Alcohol dehydrogenase (adh1) in Staphylococcus aureus [A0A0H3KB93]

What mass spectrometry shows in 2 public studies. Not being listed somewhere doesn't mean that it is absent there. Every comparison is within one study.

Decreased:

* Staphylococcus aureus Newman cells recovered from titanium discs after 24 h; nanopillar surface NW-850-5 vs smooth titanium control surface: 2.1× (n=3)
* S. aureus Newman cultured in TSB; crizotinib (0.5x MIC, 1 h) vs untreated: 43× (n=3)
* S. aureus Newman cultured in TSB; crizotinib (0.5x MIC, 2 h) vs untreated: 210× (n=3)